VDAC2 (Uncharacterized protein), Cavia porcellus

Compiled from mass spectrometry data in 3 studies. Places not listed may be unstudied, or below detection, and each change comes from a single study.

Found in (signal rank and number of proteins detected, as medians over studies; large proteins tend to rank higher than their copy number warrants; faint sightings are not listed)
• retina; no. 120 of 6600 (1 study)
• cochlea; no. 78 of 1300 (1 study)
• sclera; no. 370 of 6100 (1 study)
• choroid; no. 470 of 6700 (1 study)

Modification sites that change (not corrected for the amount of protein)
• T113 phosphorylation (XP_003473858.1): aortic constriction plus isoproterenol heart failure vs sham control [left ventricle free wall of guinea pig hearts]: 1.3-fold lower (n=4)